DG 34:6

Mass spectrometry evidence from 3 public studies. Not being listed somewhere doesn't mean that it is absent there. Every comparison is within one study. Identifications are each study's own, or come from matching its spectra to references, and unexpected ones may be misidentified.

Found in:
* liver (Mus musculus) | 1 study
* distal colon (Rattus norvegicus) | 1 study
* colon (Rattus norvegicus) | 1 study
* intestinal neoplasm (Rattus norvegicus) | 1 study

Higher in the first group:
* fish oil vs no fish oil, both with AOM, in colon of rats: 13× (n=3)
* fish oil vs no fish oil, without tumor, in distal colon of rats: 5.3× (n=3)
* fish oil vs no fish oil, with tumor, in distal colon of rats: 9.7× (n=3)